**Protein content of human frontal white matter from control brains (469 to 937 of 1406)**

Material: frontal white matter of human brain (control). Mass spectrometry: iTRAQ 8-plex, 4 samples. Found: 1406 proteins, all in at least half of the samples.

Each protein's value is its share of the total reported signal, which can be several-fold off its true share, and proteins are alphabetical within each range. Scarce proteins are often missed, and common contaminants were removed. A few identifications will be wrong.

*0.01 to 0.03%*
AAK1 (AP2-associated protein kinase 1)
ACAD9 (Complex I assembly factor ACAD9, mitochondrial)
ACADM (Medium-chain specific acyl-CoA dehydrogenase, mitochondrial)
ACAT2 (Acetyl-CoA acetyltransferase, cytosolic)
ACLY (ATP-citrate synthase)
ACOT1/ACOT2 (Acyl-coenzyme A thioesterase 1)
ACTR1A (Alpha-centractin)
ACTR2 (Actin-related protein 2)
ADH5 (Alcohol dehydrogenase class-3)
AHCY (Adenosylhomocysteinase)
AHNAK2 (Protein AHNAK2)
AHSA1 (Activator of 90 kDa heat shock protein ATPase homolog 1)
AIFM1 (Apoptosis-inducing factor 1, mitochondrial)
AK3 (GTP:AMP phosphotransferase AK3, mitochondrial)
AK5 (Adenylate kinase isoenzyme 5)
AKR7A2 (Aflatoxin B1 aldehyde reductase member 2)
ALCAM (CD166 antigen)
ALDH1L1 (Cytosolic 10-formyltetrahydrofolate dehydrogenase)
ANK3 (Ankyrin-3)
ANXA11 (Annexin A11)
ANXA7 (Annexin A7)
AP1B1 (AP-1 complex subunit beta-1)
APRT (Adenine phosphoribosyltransferase)
AQP4 (Aquaporin-4)
ARF5 (ADP-ribosylation factor 5)
ARL3 (ADP-ribosylation factor-like protein 3)
ARPC2 (Actin-related protein 2/3 complex subunit 2)
ARPC4 (Actin-related protein 2/3 complex subunit 4)
ARPC5L (Actin-related protein 2/3 complex subunit 5-like protein)
ATIC (Bifunctional purine biosynthesis protein ATIC)
ATL1 (Atlastin-1)
ATP2B2 (Plasma membrane calcium-transporting ATPase 2)
ATP5IF1 (ATPase inhibitor, mitochondrial)
ATP5MG (ATP synthase F(0) complex subunit g, mitochondrial)
ATP5PF (ATP synthase peripheral stalk subunit F6, mitochondrial)
ATP6V0D1 (V-type proton ATPase subunit d 1)
ATP6V1D (V-type proton ATPase subunit D)
ATP6V1G2 (V-type proton ATPase subunit G 2)
BAIAP2 (BAR/IMD domain-containing adapter protein 2)
BCAS1 (Breast carcinoma-amplified sequence 1)
BSN (Protein bassoon)
C3 (Complement C3)
CADM1 (Cell adhesion molecule 1)
CADM2 (Cell adhesion molecule 2)
CADM4 (Cell adhesion molecule 4)
CADPS (Calcium-dependent secretion activator 1)
CAMK2D (Calcium/calmodulin-dependent protein kinase type II subunit delta)
CAPNS1 (Calpain small subunit 1)
CAPS (Calcyphosin)
CAPZA2 (F-actin-capping protein subunit alpha-2)
CAPZB (F-actin-capping protein subunit beta)
CAT (Catalase)
CD200 (OX-2 membrane glycoprotein)
CDK5 (Cyclin-dependent kinase 5)
CEND1 (Cell cycle exit and neuronal differentiation protein 1)
CFL2 (Cofilin-2)
CIRBP (Cold-inducible RNA-binding protein)
CLASP2 (CLIP-associating protein 2)
CLIP2 (CAP-Gly domain-containing linker protein 2)
CMPK1 (UMP-CMP kinase)
COL6A3 (Collagen alpha-3(VI) chain)
COMT (Catechol O-methyltransferase)
CORO1C (Coronin-1C)
CORO2B (Coronin-2B)
COX6B1 (Cytochrome c oxidase subunit 6B1)
COX7C (Cytochrome c oxidase subunit 7C, mitochondrial)
CPLX2 (Complexin-2)
CRYZ (Quinone oxidoreductase)
CSTB (Cystatin-B)
CTBP1 (C-terminal-binding protein 1)
CTTN (Src substrate cortactin)
CUL3 (Cullin-3)
CUTA (Protein CutA)
CYB5R3 (NADH-cytochrome b5 reductase 3)
DARS1 (Aspartate--tRNA ligase, cytoplasmic)
DCTN3 (Dynactin subunit 3)
DCXR (L-xylulose reductase)
DDB1 (DNA damage-binding protein 1)
DDT/DDTL (D-dopachrome decarboxylase)
DDX1 (ATP-dependent RNA helicase DDX1)
DLAT (Dihydrolipoyllysine-residue acetyltransferase component of pyruvate dehydrogenase complex, mitochondrial)
DLG4 (Disks large homolog 4)
DNAJA2 (DnaJ homolog subfamily A member 2)
DNAJB2 (DnaJ homolog subfamily B member 2)
DNM2 (Dynamin-2)
DPP6 (A-type potassium channel modulatory protein DPP6)
DPP7 (Dipeptidyl peptidase 2)
DPYSL4 (Dihydropyrimidinase-related protein 4)
DST (Dystonin)
DTD1 (D-aminoacyl-tRNA deacylase 1)
DYNC1I2 (Cytoplasmic dynein 1 intermediate chain 2)
DYNC1LI2 (Cytoplasmic dynein 1 light intermediate chain 2)
ECH1 (Delta(3,5)-Delta(2,4)-dienoyl-CoA isomerase, mitochondrial)
ECHDC1 (Ethylmalonyl-CoA decarboxylase)
EHD3/EHD1 (EH domain-containing protein 3)
EIF3J (Eukaryotic translation initiation factor 3 subunit J)
EIF5A/EIF5AL1 (Eukaryotic translation initiation factor 5A-1)
ENOPH1 (Enolase-phosphatase E1)
EPHX1 (Epoxide hydrolase 1)
ERLIN2 (Erlin-2)
ERP29 (Endoplasmic reticulum resident protein 29)
ERP44 (Endoplasmic reticulum resident protein 44)
ETFA (Electron transfer flavoprotein subunit alpha, mitochondrial)
ETFB (Electron transfer flavoprotein subunit beta)
FASN (Fatty acid synthase)
FDPS (Farnesyl pyrophosphate synthase)
FGB (Fibrinogen beta chain)
FGF1 (Fibroblast growth factor 1)
FGG (Fibrinogen gamma chain)
FHIT (Bis(5'-adenosyl)-triphosphatase)
FIS1 (Mitochondrial fission 1 protein)
FKBP1A (Peptidyl-prolyl cis-trans isomerase FKBP1A)
FLNA (Filamin-A)
FLOT2 (Flotillin-2)
FMNL2 (Formin-like protein 2)
GALK1 (Galactokinase)
GANAB (Neutral alpha-glucosidase AB)
GARS1 (Glycine--tRNA ligase)
GDAP1 (Ganglioside-induced differentiation-associated protein 1)
GGCT (Gamma-glutamylcyclotransferase)
GLTP (Glycolipid transfer protein)
GMFB (Glia maturation factor beta)
GNAI2 (Guanine nucleotide-binding protein G(i) subunit alpha-2)
GNAQ (Guanine nucleotide-binding protein G(q) subunit alpha)
GNAZ (Guanine nucleotide-binding protein G(z) subunit alpha)
GNG7 (Guanine nucleotide-binding protein G(I)/G(S)/G(O) subunit gamma-7)
GNL1 (Guanine nucleotide-binding protein-like 1)
GPD1L (Glycerol-3-phosphate dehydrogenase 1-like protein)
GPD2 (Glycerol-3-phosphate dehydrogenase, mitochondrial)
GPRIN1 (G protein-regulated inducer of neurite outgrowth 1)
GPX4 (Phospholipid hydroperoxide glutathione peroxidase GPX4)
GSPT2/GSPT1 (Eukaryotic peptide chain release factor GTP-binding subunit ERF3B)
GSS (Glutathione synthetase)
GSTM3 (Glutathione S-transferase Mu 3)
GSTT2B/GSTT2 (Glutathione S-transferase theta-2B)
GYG1 (Glycogenin-1)
H1-4 (Histone H1.4)
HADH (Hydroxyacyl-coenzyme A dehydrogenase, mitochondrial)
HAGH (Hydroxyacylglutathione hydrolase, mitochondrial)
HAPLN1 (Hyaluronan and proteoglycan link protein 1)
HARS1 (Histidine--tRNA ligase, cytoplasmic)
HDAC11 (Histone deacetylase 11)
HDGF (Hepatoma-derived growth factor)
HDGFL3 (Hepatoma-derived growth factor-related protein 3)
HNRNPC/HNRNPCL4/HNRNPCL1/… (Heterogeneous nuclear ribonucleoproteins C1/C2)
HNRNPDL (Heterogeneous nuclear ribonucleoprotein D-like)
HNRNPH3 (Heterogeneous nuclear ribonucleoprotein H3)
HNRNPUL2 (Heterogeneous nuclear ribonucleoprotein U-like protein 2)
HPCAL4 (Hippocalcin-like protein 4)
HSD17B4 (Peroxisomal multifunctional enzyme type 2)
HSDL2 (Hydroxysteroid dehydrogenase-like protein 2)
HSPA1L (Heat shock 70 kDa protein 1-like)
HSPA4L (Heat shock 70 kDa protein 4L)
HSPB6 (Heat shock protein beta-6)
HSPG2 (Basement membrane-specific heparan sulfate proteoglycan core protein)
ICAM5 (Intercellular adhesion molecule 5)
IDH1 (Isocitrate dehydrogenase [NADP] cytoplasmic)
IGHA1 (Immunoglobulin heavy constant alpha 1)
IPO5 (Importin-5)
ITSN1 (Intersectin-1)
KHSRP (Far upstream element-binding protein 2)
KIF21A (Kinesin-like protein KIF21A)
KLC1 (Kinesin light chain 1)
KPNB1 (Importin subunit beta-1)
LAMC1 (Laminin subunit gamma-1)
LANCL1 (Glutathione S-transferase LANCL1)
LANCL2 (LanC-like protein 2)
LASP1 (LIM and SH3 domain protein 1)
LGI1 (Leucine-rich glioma-inactivated protein 1)
LHPP (Phospholysine phosphohistidine inorganic pyrophosphate phosphatase)
LLGL1 (Lethal(2) giant larvae protein homolog 1)
LRRC47 (Leucine-rich repeat-containing protein 47)
MACF1 (Microtubule-actin cross-linking factor 1, isoforms 1/2/3/4/5)
MAG (Myelin-associated glycoprotein)
MAP1LC3B/MAP1LC3B2 (Microtubule-associated protein 1 light chain 3 beta)
MAPK3 (Mitogen-activated protein kinase 3)
MAPRE1 (Microtubule-associated protein RP/EB family member 1)
MARCKSL1 (MARCKS-related protein)
MAT2A (S-adenosylmethionine synthase isoform type-2)
MATR3 (Matrin-3)
ME3 (NADP-dependent malic enzyme, mitochondrial)
MGLL (Monoglyceride lipase)
MSN (Moesin)
MT-CO2 (Cytochrome c oxidase subunit 2)
MTCL3 (Microtubule cross-linking factor 3)
MTPN (Myotrophin)
MYDGF (Myeloid-derived growth factor)
MYH14 (Myosin-14)
MYL12A/MYL12B (Myosin regulatory light chain 12A)
NAMPT (Nicotinamide phosphoribosyltransferase)
NAP1L1 (Nucleosome assembly protein 1-like 1)
NAPA (Alpha-soluble NSF attachment protein)
NAXD (ATP-dependent (S)-NAD(P)H-hydrate dehydratase)
NCAM2 (Neural cell adhesion molecule 2)
NCS1 (Neuronal calcium sensor 1)
NDRG1 (Protein NDRG1)
NDRG3 (Protein NDRG3)
NDUFA4 (Cytochrome c oxidase subunit NDUFA4)
NDUFA5 (NADH dehydrogenase [ubiquinone] 1 alpha subcomplex subunit 5)
NDUFA9 (NADH dehydrogenase [ubiquinone] 1 alpha subcomplex subunit 9, mitochondrial)
NDUFB10 (NADH dehydrogenase [ubiquinone] 1 beta subcomplex subunit 10)
NDUFS2 (NADH dehydrogenase [ubiquinone] iron-sulfur protein 2, mitochondrial)
NDUFS3 (NADH dehydrogenase [ubiquinone] iron-sulfur protein 3, mitochondrial)
NDUFV1 (NADH dehydrogenase [ubiquinone] flavoprotein 1, mitochondrial)
NDUFV2 (NADH dehydrogenase [ubiquinone] flavoprotein 2, mitochondrial)
NEBL (Nebulette)
NECAB1 (N-terminal EF-hand calcium-binding protein 1)
NHERF2 (Na(+)/H(+) exchange regulatory cofactor NHE-RF2)
NIPSNAP2 (Protein NipSnap homolog 2)
NIPSNAP3A (Protein NipSnap homolog 3A)
NONO (Non-POU domain-containing octamer-binding protein)
NOVA2/NOVA1 (RNA-binding protein Nova-2)
NPTN (Neuroplastin)
NPTX1 (Neuronal pentraxin-1)
NRAS/HRAS (GTPase NRas)
NSFL1C (NSFL1 cofactor p47)
NTM (Neurotrimin)
NUDC (Nuclear migration protein nudC)
NUDT3 (Diphosphoinositol polyphosphate phosphohydrolase 1)
NUMA1 (Nuclear mitotic apparatus protein 1)
OGDH (2-oxoglutarate dehydrogenase complex component E1)
OPCML (Opioid-binding protein/cell adhesion molecule)
PABPC1 (Polyadenylate-binding protein 1)
PAFAH1B3 (Platelet-activating factor acetylhydrolase IB subunit alpha1)
PAICS (Bifunctional phosphoribosylaminoimidazole carboxylase/phosphoribosylaminoimidazole succinocarboxamide synthetase)
PC (Pyruvate carboxylase, mitochondrial)
PCBP2/PCBP3 (Poly(rC)-binding protein 2)
PDHA1 (Pyruvate dehydrogenase E1 component subunit alpha, somatic form, mitochondrial)
PDIA6 (Protein disulfide-isomerase A6)
PFKL (ATP-dependent 6-phosphofructokinase, liver type)
PFN2 (Profilin)
PGK2 (Phosphoglycerate kinase 2)
PGLS (6-phosphogluconolactonase)
PHB2 (Prohibitin-2)
PHYHIPL (Phytanoyl-CoA hydroxylase-interacting protein-like)
PIN1 (Peptidyl-prolyl cis-trans isomerase NIMA-interacting 1)
PITHD1 (PITH domain-containing protein 1)
PITPNA (Phosphatidylinositol transfer protein alpha isoform)
PLCB1 (1-phosphatidylinositol 4,5-bisphosphate phosphodiesterase beta-1)
PLEKHB1 (Pleckstrin homology domain-containing family B member 1)
PLPBP (Pyridoxal phosphate homeostasis protein)
PMVK (Phosphomevalonate kinase)
PPA1 (Inorganic pyrophosphatase)
PPFIA2/PPFIA4 (Liprin-alpha-2)
PPP2CA/PPP2CB (Serine/threonine-protein phosphatase 2A catalytic subunit alpha isoform)
PPP2R2A (Serine/threonine-protein phosphatase 2A 55 kDa regulatory subunit B alpha isoform)
PPP3CB (Serine/threonine-protein phosphatase 2B catalytic subunit beta isoform)
PPP3R1 (Calcineurin subunit B type 1)
PPP5C (Serine/threonine-protein phosphatase 5)
PRKACA (cAMP-dependent protein kinase catalytic subunit alpha)
PRKAR1A (cAMP-dependent protein kinase type I-alpha regulatory subunit)
PRKAR2B (cAMP-dependent protein kinase type II-beta regulatory subunit)
PRPS1/PRPS2 (Ribose-phosphate pyrophosphokinase 1)
PRRT2 (Proline-rich transmembrane protein 2)
PRXL2A (Peroxiredoxin-like 2A)
PSD3 (PH and SEC7 domain-containing protein 3)
PSMA1 (Proteasome subunit alpha type-1)
PSMA5 (Proteasome subunit alpha type-5)
PSMA7 (Proteasome subunit alpha type-7)
PSMB7 (Proteasome subunit beta type-7)
PSMC2 (26S proteasome regulatory subunit 7)
PSMC3 (26S proteasome regulatory subunit 6A)
PSMD2 (26S proteasome non-ATPase regulatory subunit 2)
PSMD3 (26S proteasome non-ATPase regulatory subunit 3)
PSPC1 (Paraspeckle component 1)
PTGES2 (Prostaglandin E synthase 2)
PTGES3 (Prostaglandin E synthase 3)
PVALB (Parvalbumin alpha)
QKI (KH domain-containing RNA-binding protein QKI)
RAB10 (Ras-related protein Rab-10)
RAB11B/RAB11A (Ras-related protein Rab-11B)
RAB14 (Ras-related protein Rab-14)
RAB2A/RAB2B (Ras-related protein Rab-2A)
RAB35 (Ras-related protein Rab-35)
RALA/RALB (Ras-related protein Ral-A)
RAN (GTP-binding nuclear protein Ran)
RAP1B/RAP1BL (Ras-related protein Rap-1b)
RAP2A/RAP2C (Ras-related protein Rap-2a)
RBMX/RBMXL1/RBMXL2 (RNA-binding motif protein, X chromosome)
RCN2 (Reticulocalbin-2)
REEP5 (Receptor expression-enhancing protein 5)
RIDA (2-iminobutanoate/2-iminopropanoate deaminase)
ROCK2 (Rho-associated protein kinase 2)
RPH3A (Rabphilin-3A)
RPLP0 (Large ribosomal subunit protein uL10)
RPLP2 (Large ribosomal subunit protein P2)
RPS3 (Small ribosomal subunit protein uS3)
RPS7 (Small ribosomal subunit protein eS7)
RTN3 (Reticulon-3)
RTRAF (RNA transcription, translation and transport factor protein)
SCG5 (Neuroendocrine protein 7B2)
SEPTIN8 (Septin-8)
SEPTIN9 (Septin-9)
SERPINA3 (Alpha-1-antichymotrypsin)
SERPINB6 (Serpin B6)
SET/SETSIP (Protein SET)
SFXN1 (Sideroflexin-1)
SGTA (Small glutamine-rich tetratricopeptide repeat-containing protein alpha)
SH3BGRL (Adapter SH3BGRL)
SH3BGRL2 (SH3 domain-binding glutamic acid-rich-like protein 2)
SHTN1 (Shootin-1)
SLC12A5 (Solute carrier family 12 member 5)
SLC17A7 (Vesicular glutamate transporter 1)
SLC25A5 (ADP/ATP translocase 2)
SLC8A2 (Sodium/calcium exchanger 2)
SNTA1 (Alpha-1-syntrophin)
SNX3 (Sorting nexin-3)
SNX6 (Sorting nexin-6)
SRP14 (Signal recognition particle 14 kDa protein)
SRSF1 (Serine/arginine-rich splicing factor 1)
STRAP (Serine-threonine kinase receptor-associated protein)
SUCLG1 (Succinate--CoA ligase [ADP/GDP-forming] subunit alpha, mitochondrial)
SUGT1 (Protein SGT1 homolog)
SYNGR3 (Synaptogyrin-3)
TAGLN (Transgelin)
TAGLN2 (Transgelin-2)
TBCA (Tubulin-specific chaperone A)
TLN1 (Talin-1)
TLN2 (Talin-2)
TOM1L2 (TOM1-like protein 2)
TPD52 (Tumor protein D52)
TTYH1 (Protein tweety homolog 1)
TXNL1 (Thioredoxin-like protein 1)
UQCRB (Cytochrome b-c1 complex subunit 7)
UQCRH/UQCRHL (Cytochrome b-c1 complex subunit 6, mitochondrial)
UQCRQ (Cytochrome b-c1 complex subunit 8)
VAPB (Vesicle-associated membrane protein-associated protein B/C)
VAT1 (Synaptic vesicle membrane protein VAT-1 homolog)
VAT1L (Synaptic vesicle membrane protein VAT-1 homolog-like)
VBP1 (Prefoldin subunit 3)
VCL (Vinculin)
VPS29 (Vacuolar protein sorting-associated protein 29)
VPS35 (Vacuolar protein sorting-associated protein 35)
WARS1 (Tryptophan--tRNA ligase, cytoplasmic)
XPO1 (Exportin-1)
XRCC6 (X-ray repair cross-complementing protein 6)
YARS1 (Tyrosine--tRNA ligase, cytoplasmic)
YWHAB (14-3-3 protein beta/alpha)

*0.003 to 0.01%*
ABI2 (Abl interactor 2)
ACO1 (Cytoplasmic aconitate hydratase)
AHCYL1 (S-adenosylhomocysteine hydrolase-like protein 1)
AKR1C3 (Aldo-keto reductase family 1 member C3)
ALAD (Delta-aminolevulinic acid dehydratase)
ALDH1A1 (Aldehyde dehydrogenase 1A1)
ANLN (Anillin)
APP (Amyloid-beta precursor protein)
ARCN1 (Coatomer subunit delta)
ARPC3 (Actin-related protein 2/3 complex subunit 3)
ASMTL (Probable bifunctional dTTP/UTP pyrophosphatase/methyltransferase protein)
ATP1B2 (Sodium/potassium-transporting ATPase subunit beta-2)
CAMK1D (Calcium/calmodulin-dependent protein kinase type 1D)
CAMKV (CaM kinase-like vesicle-associated protein)
CANX (Calnexin)
CAPN1 (Calpain-1 catalytic subunit)
CAPN2 (Calpain-2 catalytic subunit)
CASKIN1 (Caskin-1)
CHL1 (Neural cell adhesion molecule L1-like protein)
CKAP5 (Cytoskeleton-associated protein 5)
CLIC4 (Chloride intracellular channel protein 4)
CPLX1 (Complexin-1)
CSDE1 (Cold shock domain-containing protein E1)
CTPS1 (CTP synthase 1)
CYRIA (CYFIP-related Rac1 interactor A)
DLG1 (Disks large homolog 1)
DNAJC6 (Auxilin)
DNPEP (Aspartyl aminopeptidase)
DTNA/DTNB (Dystrobrevin alpha)
DUSP3 (Dual specificity protein phosphatase 3)
EEA1 (Early endosome antigen 1)
EEF1D (Elongation factor 1-delta)
EIF2AK2 (Interferon-induced, double-stranded RNA-activated protein kinase)
EIF3A (Eukaryotic translation initiation factor 3 subunit A)
EIF3H (Eukaryotic translation initiation factor 3 subunit H)
ELAVL4/ELAVL2/ELAVL3 (ELAV-like protein 4)
EPRS1 (Bifunctional glutamate/proline--tRNA ligase)
FABP7 (Fatty acid-binding protein, brain)
FAM107B (Protein FAM107B)
FARSA (Phenylalanine--tRNA ligase alpha subunit)
FKBP4 (Peptidyl-prolyl cis-trans isomerase FKBP4)
FLNC (Filamin-C)
GABARAPL2 (Gamma-aminobutyric acid receptor-associated protein-like 2)
GCDH (Glutaryl-CoA dehydrogenase, mitochondrial)
GLRX3 (Glutaredoxin-3)
GPD1 (Glycerol-3-phosphate dehydrogenase [NAD(+)], cytoplasmic)
GRB2 (Growth factor receptor-bound protein 2)
GRHPR (Glyoxylate reductase/hydroxypyruvate reductase)
HEPACAM (Hepatic and glial cell adhesion molecule)
HINT2 (Adenosine 5'-monophosphoramidase HINT2)
HNRNPA3 (Heterogeneous nuclear ribonucleoprotein A3)
HNRNPL (Heterogeneous nuclear ribonucleoprotein L)
HSD17B10 (3-hydroxyacyl-CoA dehydrogenase type-2)
IDH3B (Isocitrate dehydrogenase [NAD] subunit beta, mitochondrial)
IGLC3/IGLC2 (Immunoglobulin lambda constant 3)
ILF3 (Interleukin enhancer-binding factor 3)
IVD (Isovaleryl-CoA dehydrogenase, mitochondrial)
KCNAB2 (Voltage-gated potassium channel subunit beta-2)
KIAA0513 (Uncharacterized protein KIAA0513)
KIF5C (Kinesin heavy chain isoform 5C)
KTN1 (Kinectin)
L1CAM (Neural cell adhesion molecule L1)
LAMP1 (Lysosome-associated membrane glycoprotein 1)
LGALS3BP (Galectin-3-binding protein)
LONP1 (Lon protease homolog, mitochondrial)
LRPPRC (Leucine-rich PPR motif-containing protein, mitochondrial)
ME1 (NADP-dependent malic enzyme)
MTCH2 (Mitochondrial carrier homolog 2)
MTHFD1 (C-1-tetrahydrofolate synthase, cytoplasmic)
MVP (Major vault protein)
NADK2 (NAD kinase 2, mitochondrial)
NAGK (N-acetyl-D-glucosamine kinase)
NAP1L4 (Nucleosome assembly protein 1-like 4)
NAXE (NAD(P)H-hydrate epimerase)
NDUFS5 (NADH dehydrogenase [ubiquinone] iron-sulfur protein 5)
NDUFS6 (NADH dehydrogenase [ubiquinone] iron-sulfur protein 6, mitochondrial)
NDUFS8 (NADH dehydrogenase [ubiquinone] iron-sulfur protein 8, mitochondrial)
NEDD8 (Ubiquitin-like protein NEDD8)
NIT2 (Omega-amidase NIT2)
NPC2 (NPC intracellular cholesterol transporter 2)
PA2G4 (Proliferation-associated protein 2G4)
PABPC4 (Polyadenylate-binding protein 4)
PAK3 (Serine/threonine-protein kinase PAK 3)
PDE1B (Dual specificity calcium/calmodulin-dependent 3',5'-cyclic nucleotide phosphodiesterase 1B)
PDHX (Pyruvate dehydrogenase protein X component, mitochondrial)
PDPK1/PDPK2P (3-phosphoinositide-dependent protein kinase 1)
PFDN4 (Prefoldin subunit 4)
PFDN6 (Prefoldin subunit 6)
PLCD1 (1-phosphatidylinositol 4,5-bisphosphate phosphodiesterase delta-1)
PPP1CB (Serine/threonine-protein phosphatase PP1-beta catalytic subunit)
PPP1R9B (Neurabin-2)
PREP (Prolyl endopeptidase)
PREPL (Prolyl endopeptidase-like)
PSMA3 (Proteasome subunit alpha type-3)
PSMD11 (26S proteasome non-ATPase regulatory subunit 11)
PSMD6 (26S proteasome non-ATPase regulatory subunit 6)
PTGR1 (Prostaglandin reductase 1)
PTPN11 (Tyrosine-protein phosphatase non-receptor type 11)
RBM12B (RNA-binding protein 12B)
RHOB (Rho-related GTP-binding protein RhoB)
RO60 (RNA-binding protein RO60)
RPS16 (Small ribosomal subunit protein uS9)
RPS19 (Small ribosomal subunit protein eS19)
RTCB (RNA-splicing ligase RtcB homolog)
RUVBL1 (RuvB-like 1)
S100A10 (Protein S100-A10)
S100A11 (Protein S100-A11)
SAR1A (Small COPII coat GTPase SAR1A)
SBF1 (Myotubularin-related protein 5)
SDHB (Succinate dehydrogenase [ubiquinone] iron-sulfur subunit, mitochondrial)
SEPTIN4 (Septin-4)
SEPTIN6 (Septin-6)
SERPINB1 (Leukocyte elastase inhibitor)
SFXN3 (Sideroflexin-3)
SH3GL3 (Endophilin-A3)
SHMT2 (Serine hydroxymethyltransferase, mitochondrial)
SLK (STE20-like serine/threonine-protein kinase)
SND1 (Staphylococcal nuclease domain-containing protein 1)
SNX1 (Sorting nexin-1)
SRSF3 (Serine/arginine-rich splicing factor 3)
SSBP1 (Single-stranded DNA-binding protein, mitochondrial)
STUB1 (E3 ubiquitin-protein ligase CHIP)
STUM (Protein stum homolog)
SYNPO (Synaptopodin)
TJP2 (Tight junction protein 2)
TOLLIP (Toll-interacting protein)
TSC22D1/TSC22D2 (TSC22 domain family protein 1)
U2AF1/U2AF1L4 (Splicing factor U2AF 35 kDa subunit)
VPS4B/VPS4A/FIGNL1 (Vacuolar protein sorting-associated protein 4B)
WBP2 (WW domain-binding protein 2)
XRCC5 (X-ray repair cross-complementing protein 5)